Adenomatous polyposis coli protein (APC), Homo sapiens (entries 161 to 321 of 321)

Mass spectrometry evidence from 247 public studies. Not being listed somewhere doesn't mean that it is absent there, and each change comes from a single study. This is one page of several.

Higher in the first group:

human EW-3 Ewing sarcoma cells with doxycycline-inducible EWSR1-ERG shRNA; doxycycline-induced EWSR1-ERG knockdown vs untreated: 2.7× (n=3)
human HEK293T cells; chronic heat stress 39 °C for 4 days vs 37 °C, wild type: 1.5× (n=3)
human HEK293T cells; cPDS vs untreated: 1.7× (n=5)
human hiPSC-derived Ngn2-induced neurons vs human hiPSCs; Ngn2-induced neurons (18 days) vs hiPSCs: 8× (n=2)
human iPSC-derived NGN2-induced glial-free excitatory neurons (igNeurons) differentiated from iPSCs; 9 days of differentiation vs undifferentiated iPSCs: 2.4× (n=3)
human iPSC-derived NGN2-induced glial-free excitatory neurons (igNeurons) differentiated from iPSCs; day 40 neurons vs undifferentiated iPSCs: 6.6× (n=3)
human KOLF2.1J iPSCs differentiated into neurons in culture; day 21 of neuronal differentiation vs undifferentiated iPSCs: 1.6× (n=5)
human KOLF2.1J iPSCs differentiated into neurons in culture; day 28 of neuronal differentiation vs undifferentiated iPSCs: 2× (n=5)
human jejunal enteroids derived from adult stem cells; basal-out suspension culture vs Matrigel culture, both in differentiation medium for 6 days: quantified only in Basal-out enteroids (n=4)
human K029A melanoma cells; chronic BRAF-inhibitor resistant vs parental, both DMSO-treated: 5.8× (n=3)
human ReNcell neural stem cells differentiated into neurons; day 8 vs day 0 of neuronal induction, 2D culture: 1.4× (n=2)
human ReNcell neural stem cells differentiated into neurons; day 18 vs day 0 of neuronal induction, 2D culture: 1.4× (n=2)
human ReNcell neural stem cells differentiated into neurons; day 3 vs day 0 of neuronal induction, 3D culture: 1.4× (n=2)
human ReNcell neural stem cells differentiated into neurons; day 8 vs day 0 of neuronal induction, 3D culture: 1.7× (n=2)
human ReNcell neural stem cells differentiated into neurons; day 18 vs day 0 of neuronal induction, 3D culture: 1.6× (n=2)

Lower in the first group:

human A549 cells; PR8 wild-type influenza A virus infection vs mock: quantified only in mock (n=6)
brain organoids derived from human induced pluripotent stem cells; prototypic OROV BeAn infection vs mock: 1.9× (n=3)
brain organoids derived from human induced pluripotent stem cells; novel reassortant OROV infection vs mock: 1.9× (n=3)
cultured human cells (FamC set); Torin vs DMSO: 1.3× (n=4)
conditioned medium of human H1299 leader subpopulation cells vs conditioned medium of human H1299 follower subpopulation cells; leader vs follower subpopulation: 3.5× (n=4)
human HMC3 microglial cells; Torin2 (24 h) vs DMSO: 1.7× (n=3)
induced hepatocytes differentiated from human iPSCs in culture vs human induced pluripotent stem cells; induced hepatocytes vs iPSCs, both control: 1.6× (n=5)
H9 human embryonic stem cells differentiating into induced neurons by NGN2 induction; day 10 vs day 0 of neuronal differentiation: 1.4× (n=2)
small extracellular vesicles from the supernatant of human iPSC-derived astrocytes; JC polyomavirus infection (day 14) vs mock infection: 3.5× (n=4)
human LNCaP cells; compound T (48 h) vs DMSO: 1.6× (n=3)
human MDA-MB-231 breast cancer cells; palbociclib (7 days) vs DMSO, in serum-containing medium: 1.4× (n=2)
human NCI-H1944 lung adenocarcinoma cells; IFN-γ (48 h) vs no IFN-γ, both with negative control siRNA: 1.3× (n=3)
human OMM2.5 uveal melanoma cells expressing Cas9 with a doxycycline-inducible CDS2 sgRNA; doxycycline-induced CDS2 knockout vs DMSO vehicle: 1.5× (n=3)
human PaTu-8902 pancreatic cancer cells; 500 nM brequinar (7 days) vs DMSO: 1.7× (n=3)
human PaTu-8902 pancreatic cancer cells; 5 uM brequinar (7 days) vs DMSO: 1.7× (n=3)
human induced pluripotent stem cell-derived retinal pigment epithelium monolayers; 48 h after enzymatic dissociation vs undissociated monolayer: 1.5× (n=3)
in vitro differentiated human SGBS adipocytes; 10 µM TBBPA vs DMSO (8 days): 1.6× (n=4)
chromatin fraction of human U2OS cells; H2O2 (60 min) vs untreated: quantified only in untreated (n=4)
human U937 promonocytic cells; DON plus prostratin vs untreated: 1.5× (n=3)
tissue-engineered human veins; reconditioning with whole blood vs decellularized: 1.5× (n=15)

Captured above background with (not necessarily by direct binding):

co-immunoprecipitations from human A549-ACE2 cells; anti-SND1 pull-down vs IgG, uninfected cells: 5.6× (n=2)
co-immunoprecipitations from human A549-ACE2 cells; anti-SND1 pull-down vs IgG, SARS-CoV-2 infected cells: 4.8× (n=2)
streptavidin pull-downs of biotinylated proteins from human cells with doxycycline-inducible TurboID fusions; RAF1 catalytic domain-TurboID vs GFP-TurboID, both in full medium: 2.2× (n=3)
streptavidin pull-downs of biotinylated proteins from human cells with doxycycline-inducible TurboID fusions; RAF1 catalytic domain-TurboID vs GFP-TurboID, both amino acid starved for 30 min: 2.6× (n=3)
streptavidin pull-downs of BioID-labelled proteins from human Flp-In T-REx 293 cells; PIH1D1 BioID vs EGFP BioID, with FBS: 3.2× (n=3)
BioID proximity-labeling pull-downs from human Flp-In T-REx 293 cells; BirA-ADAR1 p150 EAA mutant vs BirA-GFP, both interferon alpha 2a treated: quantified only in p150 EAA IFN (n=3)
BioID proximity-labeling pull-downs from human Flp-In T-REx 293 cells; BirA-ADAR1 p150 EAA mutant vs BirA-GFP, both poly(I:C) treated: 2.7× (n=3)
GFP-Trap pull-downs from doxycycline-induced human Flp-In T-REx 293 cells; GFP-FIP200 pull-down vs GFP alone, complete medium: 2.9× (n=3)
GFP-Trap pull-downs from doxycycline-induced human Flp-In T-REx 293 cells; GFP-FIP200 pull-down vs GFP alone, EBSS starvation for 2 h: 2.4× (n=3)
streptavidin pull-downs of biotinylated proteins from human HEK293 (Flp-In T-REx) cells expressing PSMA4-miniTurbo vs streptavidin pull-downs of biotinylated proteins from human HEK293 (Flp-In T-REx) cells expressing miniTurbo alone; PSMA4-miniTurbo pull-down vs miniTurbo-only control pull-down, both untreated: 2.1× (n=4)
streptavidin pull-downs from human Flp-In T-REx HEK293 cells expressing BirA* fusion proteins, treated with tetracycline and biotin; EPHB6-BirA*-FLAG pull-down vs YFP-BirA*-FLAG control: 6.5× (n=3)
anti-GFP pull-downs from human HEK293 cells; GFP-NRBP1 pull-down vs wild-type cells (no GFP), untreated: 2.2× (n=5, technical repeats)
GFP-Trap pull-downs from human HEK293 cells overexpressing EGFP-tagged constructs; EGFP-MAST1 truncation mast27 pull-down vs EGFP alone: 57× (n=3)
GFP-Trap pull-downs from human HEK293 cells overexpressing EGFP-tagged constructs; EGFP-MAST1 truncation mast116 pull-down vs EGFP alone: 30× (n=3)
GFP-Trap pull-downs from human HEK293 cells overexpressing EGFP-tagged constructs; EGFP-MAST1 truncation mast168 pull-down vs EGFP alone: 26× (n=3)
endogenous immunopurifications from human HEK293A cells; YAP1 antibody IP in parental cells vs YAP1 antibody IP in YAP1 knockout cells: 4.1× (n=3)
anti-GFP pull-downs from human HEK293T cells transiently expressing GFP-fusion proteins; GFP-TRIB3 pull-down vs GFP alone: quantified only in TRIB3 WT (n=3)
anti-GFP pull-downs from human HEK293T cells transiently expressing GFP-fusion proteins; GFP-TRIB3 N-terminal deletion pull-down vs GFP alone: quantified only in TRIB3 dN (n=3)
anti-GFP pull-downs from human HEK293T cells transiently expressing GFP-fusion proteins; GFP-TRIB3 C-terminal deletion pull-down vs GFP alone: quantified only in TRIB3 dC (n=3)
streptavidin pull-downs from human HEK293T cells; miniTurbo-CSNK1G1 (30 min biotin) vs miniTurbo-V5 alone (60 min biotin): quantified only in CK1γ1 bait (n=3)
streptavidin pull-downs from human HEK293T cells; miniTurbo-CSNK1G2 (30 min biotin) vs miniTurbo-V5 alone (60 min biotin): quantified only in CK1γ2 bait (n=3)
streptavidin pull-downs from human HEK293T cells; miniTurbo-CSNK1G3 (30 min biotin) vs miniTurbo-V5 alone (60 min biotin): quantified only in CK1γ3 bait (n=3)
BioID streptavidin pull-downs from human HEK293T cells; TRMT112-BirA* pull-down vs BirA* alone: 4.4× (n=5)
BioID streptavidin pull-downs from human HEK293T cells; TRMT112-BirA* pull-down vs eGFP-BirA*: 4.2× (n=5)
streptavidin pull-downs of biotinylated proteins from human HEK293 T-REx cells expressing miniTurboID-V5; PRICKLE3 miniTurboID vs miniTurboID alone: 4.6× (n=5)
streptavidin pull-downs from human Hep3B hepatocellular carcinoma cells expressing doxycycline-induced BirA-tagged proteins; BirA-alpha-catenin pull-down vs BirA empty vector: quantified only in BirA-CTNNA1 (n=4)
streptavidin pull-downs from human HLF hepatocellular carcinoma cells expressing doxycycline-induced BirA-tagged proteins; BirA-alpha-catenin pull-down vs BirA empty vector: quantified only in BirA-CTNNA1 (n=3)
anti-AAK1 immunoprecipitates from human hTERT RPE1 cells; anti-AAK1 IP from wild-type vs AAK1 knockout cells: quantified only in wild-type IP (n=4)
streptavidin pull-downs of biotinylated proteins from human MRC-5/hTERT lung fibroblasts expressing TurboID fusions; STAT1-TurboID vs TurboID-GFP, no IFN-α2: 16× (n=3)
streptavidin pull-downs of biotinylated proteins from human MRC-5/hTERT lung fibroblasts expressing TurboID fusions; STAT2-TurboID vs TurboID-GFP, no IFN-α2: 16× (n=3)
streptavidin pull-downs of biotinylated proteins from human MRC-5/hTERT lung fibroblasts expressing TurboID fusions; STAT2-TurboID vs TurboID-GFP, both with IFN-α2 for 120 min: 11× (n=3)
streptavidin pull-downs of biotinylated proteins from human MRC-5/hTERT lung fibroblasts expressing TurboID fusions; TYK2-TurboID vs TurboID-GFP-NES, no IFN-α2: 39× (n=3); this study has 2 more such comparisons
anti-V5 pull-downs from human OVCAR5 ovarian cancer cells; V5-CT45 pull-down vs V5 alone: 20× (n=3)
streptavidin pull-downs of biotinylated proteins from human RKO cells expressing TurboID-TRIM52 vs streptavidin pull-downs of biotinylated proteins from human RKO cells expressing TurboID-EGFP; TurboID-TRIM52 pull-down vs TurboID-EGFP pull-down, both untreated: 3.3× (n=3)

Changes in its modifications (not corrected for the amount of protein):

K1462 acetylation (P25054): human HAP1 cells; MS-275 (3 µM, 24 h) vs untreated: 1.3× lower (n=3)
S1038 phosphorylation (P25054): human pluripotent stem cells differentiating into cerebral organoids; 4 days vs 0 min of differentiation: 1.4× higher (n=4)
S1038 phosphorylation (P25054): human pluripotent stem cells differentiating into cerebral organoids; 8 days vs 0 min of differentiation: 1.8× higher (n=4)
S1042 phosphorylation (P25054): human retinal pigment epithelial cells; okadaic acid vs untreated: 1.6× lower (n=3)
S1100 phosphorylation (P25054): human A549 cells; HBSS starvation (1 h) vs fed DMEM: 1.9× lower (n=6)
S111 phosphorylation (P25054): human DLD-1 cells; 10% serum (10 min) vs untreated: 10× lower (n=4)
S111 phosphorylation (P25054): human HaCaT cells; 10% serum (10 min) vs untreated: 4.6× lower (n=4)
S1360 phosphorylation (P25054): human DLD-1 cells; 10% serum (10 min) vs untreated: 3.7× lower (n=4)
S1371 phosphorylation (P25054): human HCT116 cells; Salmonella infection (30 min) vs uninfected: 1.6× higher (n=3)
S1392 phosphorylation (P25054): human DLD-1 cells; 10% serum (10 min) vs untreated: 5.3× lower (n=4)
S1465 phosphorylation (P25054): human D425 medulloblastoma cells; Prostetin (250 nM, 1 h) vs DMSO, both stimulated with bFGF: 1.3× higher (n=3)
S1610 phosphorylation (P25054): human D425 medulloblastoma cells; Prostetin (250 nM, 1 h) vs DMSO, both stimulated with bFGF: 1.5× lower (n=3)
S2000 phosphorylation (P25054): human SU-DHL-4 cells; additional 10% serum (10 min) vs untreated: 8.3× lower (n=4)
S2125 phosphorylation (P25054): human BT-474 cells; 10% serum (10 min) vs untreated: 2.9× lower (n=4)
S2125 phosphorylation (P25054): human cardiac myocytes (HCM) in culture; 10% serum (10 min) vs untreated: 1.6× lower (n=4)
S2129 phosphorylation (P25054): human BT-474 cells; 10% serum (10 min) vs untreated: 2× lower (n=4)
S2129 phosphorylation (P25054): human HaCaT cells; 10% serum (10 min) vs untreated: 1.7× lower (n=4)
S2129 phosphorylation (P25054): human MIA PaCa-2 cells; 10% serum (10 min) vs untreated: 2.8× lower (n=4)
S2129 phosphorylation (P25054): human ML-1 cells; 10% serum (10 min) vs untreated: 1.7× lower (n=4)
S2146 phosphorylation (P25054): human cardiac myocytes (HCM) in culture; 10% serum (10 min) vs untreated: 2.2× higher (n=4)
S2146 phosphorylation (P25054): human ML-1 cells; 10% serum (10 min) vs untreated: 2.5× higher (n=4)
S2207 phosphorylation (P25054): human ML-1 cells; 10% serum (10 min) vs untreated: 3.4× higher (n=4)
S2223 phosphorylation (P25054): human ML-1 cells; 10% serum (10 min) vs untreated: 7.8× lower (n=4)
S2242 phosphorylation (P25054): human OVCAR5 ovarian cancer cells; cisplatin for 24 h vs untreated, V5-CT45 cells: 2.8× higher (n=4)
S2244 phosphorylation (P25054): human OVCAR5 ovarian cancer cells; cisplatin for 24 h vs untreated, V5-CT45 cells: 2.2× higher (n=4)
S2244 phosphorylation (P25054): human RPE-1 retinal pigment epithelial cells; DYRK1A(WT)-SFB overexpression vs parental: 1.4× higher (n=4)
S2260 phosphorylation (P25054): human HaCaT cells; 10% serum (10 min) vs untreated: 1.6× lower (n=4)
S2260 phosphorylation (P25054): human pancreatic ductal adenocarcinoma cells; copanlisib plus subasumstat (24 h) vs vehicle control (24 h): 1.6× lower (n=3)
S2260 phosphorylation (P25054): human RPE1 epithelial cells; DYRK1B-SFB overexpression (doxycycline, 36 h) vs DYRK1B control line: 2× higher (n=2)
S2260 phosphorylation (P25054): human pluripotent stem cells differentiating into cerebral organoids; 8 days vs 0 min of differentiation: 2× higher (n=4)
S2270 phosphorylation (P25054): human pancreatic ductal adenocarcinoma cells; copanlisib plus subasumstat (24 h) vs vehicle control (24 h): 2× lower (n=3)
S2270 phosphorylation (P25054): human pluripotent stem cells differentiating into cerebral organoids; 8 days vs 0 min of differentiation: 1.3× higher (n=4)
S2270 phosphorylation (P25054): human U251 glioblastoma cells; 10 µM L41 (72 h) vs untreated: 1.7× higher (n=4)
S2270 phosphorylation (P25054): human U251 glioblastoma cells; 10 µM ALGERNON (72 h) vs untreated: 1.6× higher (n=4)
S2283 phosphorylation (P25054): human BL-2 Burkitt lymphoma cells; 30 min anti-IgM stimulation vs unstimulated, both with DMSO solvent: 1.5× lower (n=2)
S2330 phosphorylation (P25054): human pluripotent stem cells differentiating into cerebral organoids; 8 days vs 0 min of differentiation: 2.3× higher (n=4)
S2350 phosphorylation (P25054): human PANC-1 pancreatic carcinoma cells; vvDD-IL2 vaccinia virus infection vs mock: 1.5× lower (n=4)
S2350 phosphorylation (P25054): human pancreatic ductal adenocarcinoma cells; copanlisib plus subasumstat (24 h) vs vehicle control (24 h): 1.7× lower (n=3)
S2350 phosphorylation (P25054): human RPE1 epithelial cells; DYRK1B-SFB overexpression (doxycycline, 36 h) vs DYRK1B control line: 1.7× higher (n=2)
S2350 phosphorylation (P25054): human pluripotent stem cells differentiating into cerebral organoids; 8 days vs 0 min of differentiation: 1.5× higher (n=4)
S2368 phosphorylation (P25054): human ML-1 cells; 10% serum (10 min) vs untreated: 6.1× lower (n=4)
S2374 phosphorylation (P25054): human BT-474 cells; 10% serum (10 min) vs untreated: 4.4× lower (n=4)
S2374 phosphorylation (P25054): human cardiac myocytes (HCM) in culture; 10% serum (10 min) vs untreated: 7.4× lower (n=4)
S2449 phosphorylation (P25054): human OVCAR5 ovarian cancer cells; cisplatin for 24 h vs untreated, V5 control cells: 3× lower (n=4)
S2449 phosphorylation (P25054): human OVCAR5 ovarian cancer cells; cisplatin for 24 h vs untreated, V5-CT45 cells: 3.5× lower (n=4)
S2449 phosphorylation (P25054): human RPE1 epithelial cells; DYRK1B-SFB overexpression (doxycycline, 36 h) vs DYRK1B control line: 2× higher (n=2)
S2449 phosphorylation (P25054): human pluripotent stem cells differentiating into cerebral organoids; 8 days vs 0 min of differentiation: 1.6× higher (n=4)
S2468 phosphorylation (P25054): human 59M ovarian cancer cells; CT45 siRNA vs control siRNA, untreated: 1.8× higher (n=4)
S2469 phosphorylation (P25054): human ML-1 cells; 10% serum (10 min) vs untreated: 6.5× lower (n=4)
S2473 phosphorylation (P25054): human ML-1 cells; 10% serum (10 min) vs untreated: 5.9× lower (n=4)
S2533 phosphorylation (P25054): human A549-ACE2 cells; SARS-CoV-2 infection (24 h) vs mock: 1.5× lower (n=3)
S2533 phosphorylation (P25054): human BL-2 Burkitt lymphoma cells; 30 min anti-IgM stimulation vs unstimulated, both with DMSO solvent: 1.4× lower (n=2)
S2533 phosphorylation (P25054): FACS-sorted erythroid cells from in vitro differentiation of human CD34+ hematopoietic stem and progenitor cells; orthochromatic stage vs polychromatophilic stage: 3.3× lower (n=4)
S2533 phosphorylation (P25054): human HCT116 cells; Salmonella infection (30 min) vs uninfected: 4.3× higher (n=3)
S2533 phosphorylation (P25054): human HCT116 cells; Salmonella infection (2 h) vs uninfected: 2.5× higher (n=3)
S2533 phosphorylation (P25054): human HCT116 cells; Salmonella infection for 2 h vs 30 min: 1.7× lower (n=3)
S2535 phosphorylation (P25054): human A549-ACE2 cells; SARS-CoV-2 infection (24 h) vs mock: 1.5× lower (n=3)
S2535 phosphorylation (P25054): FACS-sorted erythroid cells from in vitro differentiation of human CD34+ hematopoietic stem and progenitor cells; orthochromatic stage vs polychromatophilic stage: 3.8× lower (n=4)
S2535 phosphorylation (P25054): human MCF-7 breast cancer cells; FGF4 (1 h) vs untreated: 1.9× lower (n=3)
S2535 phosphorylation (P25054): human U251 glioblastoma cells; 10 µM L41 (72 h) vs untreated: 2.5× higher (n=4)
S2556 phosphorylation (P25054): human pluripotent stem cells differentiating into cerebral organoids; 8 days vs 0 min of differentiation: 1.4× higher (n=4)
S2557 phosphorylation (P25054): human NCI-H358 lung cancer cells; MRTX1257 (24 h) vs DMSO: 1.3× higher (n=4)
S2557 phosphorylation (P25054): human pluripotent stem cells differentiating into cerebral organoids; 8 days vs 0 min of differentiation: 1.7× higher (n=4)
S2569 phosphorylation (P25054): human HCT116 cells; Salmonella infection (30 min) vs uninfected: 1.7× higher (n=3)
S2674 phosphorylation (P25054): human pancreatic ductal adenocarcinoma cells; copanlisib plus subasumstat (24 h) vs vehicle control (24 h): 1.6× lower (n=3)
S2674 phosphorylation (P25054): human pluripotent stem cells differentiating into cerebral organoids; 8 days vs 0 min of differentiation: 1.6× higher (n=4)
S2724 phosphorylation (P25054): human BT-474 cells; 10% serum (10 min) vs untreated: 1.8× lower (n=4)
S2724 phosphorylation (P25054): human RPE-1 retinal pigment epithelial cells; kinase-dead DYRK1A(K188R)-SFB vs wild-type DYRK1A-SFB overexpression: 1.3× lower (n=4)
S2772 phosphorylation (P25054): human OVCAR5 ovarian cancer cells; cisplatin for 24 h vs untreated, V5 control cells: 2.2× lower (n=4)
S2789 phosphorylation (P25054): human MIA PaCa-2 cells; 10% serum (10 min) vs untreated: 4.2× lower (n=4)
S2794 phosphorylation (P25054): human hepatocellular carcinoma cells, phosphopeptide-enriched; glucagon vs vehicle: quantified only in glucagon (n=4)
S2803 phosphorylation (P25054): human ML-1 cells; 10% serum (10 min) vs untreated: 2.2× higher (n=4)
S2830 phosphorylation (P25054): human pancreatic ductal adenocarcinoma cells; copanlisib plus subasumstat (24 h) vs vehicle control (24 h): 1.6× lower (n=3)
S2830 phosphorylation (P25054): human pluripotent stem cells differentiating into cerebral organoids; 8 days vs 0 min of differentiation: 1.8× higher (n=4)
S2835 phosphorylation (P25054): human HCT116 cells; Salmonella infection (30 min) vs uninfected: 1.7× higher (n=3)
S2835 phosphorylation (P25054): human OVCAR5 ovarian cancer cells; cisplatin for 24 h vs untreated, V5 control cells: quantified only in V5 untreated (n=4)
S744 phosphorylation (P25054): human HCT116 cells; Salmonella infection (30 min) vs uninfected: 1.6× higher (n=3)
S744 phosphorylation (P25054): human OVCAR5 ovarian cancer cells; cisplatin for 24 h vs untreated, V5 control cells: 2.9× lower (n=4)
S780 phosphorylation (P25054): human OVCAR5 ovarian cancer cells; cisplatin for 24 h vs untreated, V5 control cells: 2.1× lower (n=4)
S780 phosphorylation (P25054): human OVCAR5 ovarian cancer cells; cisplatin for 24 h vs untreated, V5-CT45 cells: 2.9× lower (n=4)
S780 phosphorylation (P25054): differentiated human SGBS adipocytes at day 12; 2 µM rosiglitazone vs solvent control: 4.5× higher (n=4)
S780 phosphorylation (P25054): human U251 glioblastoma cells; 10 µM L41 (72 h) vs untreated: 2× higher (n=4)
S851 phosphorylation (P25054): human D425 medulloblastoma cells; Prostetin (250 nM, 1 h) vs DMSO, both stimulated with bFGF: 1.4× lower (n=3)
S851 phosphorylation (P25054): human MIA PaCa-2 pancreatic cancer cells; MRTX1257 (24 h) vs DMSO: 1.5× higher (n=4)
S908 phosphorylation (P25054): human HaCaT cells; 10% serum (10 min) vs untreated: 19× lower (n=4)
S908 phosphorylation (P25054): human ML-1 cells; 10% serum (10 min) vs untreated: 2.3× lower (n=4)
S987 phosphorylation (P25054): human pluripotent stem cells differentiating into cerebral organoids; 8 days vs 0 min of differentiation: 1.7× higher (n=4)
T1438 phosphorylation (P25054): differentiated human SGBS adipocytes at day 12 vs human SGBS preadipocytes; differentiated adipocytes (solvent) vs preadipocytes: 5.9× higher (n=4)
T1438 phosphorylation (P25054): human pluripotent stem cells differentiating into cerebral organoids; 8 days vs 0 min of differentiation: 1.7× higher (n=4)
T2308 phosphorylation (P25054): human A549 cells; HBSS starvation (1 h) vs fed DMEM: 3× lower (n=6)
Y1102 phosphotyrosine (P25054): human TMD8 lymphoma cells expressing BTK; pirtobrutinib vs DMSO in BTK L528W cells: 2.3× lower (n=3)
Y1376 phosphorylation (P25054): human DLD-1 cells; 10% serum (10 min) vs untreated: 1.8× lower (n=4)